## Purine nucleoside phosphorylase (ZMO1723), Zymomonas mobilis

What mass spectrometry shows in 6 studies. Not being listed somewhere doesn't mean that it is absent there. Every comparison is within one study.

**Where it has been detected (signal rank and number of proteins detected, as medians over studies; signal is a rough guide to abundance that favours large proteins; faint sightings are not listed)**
- cultured cells; rank 930 of 1500 (6 studies, 810 to 1100)

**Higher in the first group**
- cellobiose-adapted growth vs glucose growth [cell pellets of Zymomonas mobilis ZM4 expressing Caulobacter crescentus glycosyl hydrolase GH3]: 2.2-fold (n=3)
- cellobiose-adapted growth vs glucose growth [extracellular fraction (culture supernatant) of Zymomonas mobilis ZM4 expressing Caulobacter crescentus glycosyl hydrolase GH3]: 1.6-fold (n=3)
- sucrose-adapted growth vs glucose growth [extracellular fraction (culture supernatant) of Zymomonas mobilis ZM4 expressing Caulobacter crescentus glycosyl hydrolase GH3]: 1.5-fold (n=3)
- minimal vs rich medium, anaerobic, stationary phase [Zymomonas mobilis ZM4 cells grown in minimal medium with glucose vs Zymomonas mobilis ZM4 cells grown in rich medium with glucose]: 1.6-fold (n=3)

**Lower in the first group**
- 100% hydrolysate vs minimal medium [Zymomonas mobilis ZM4 cultures grown anaerobically]: 1.7-fold (n=3)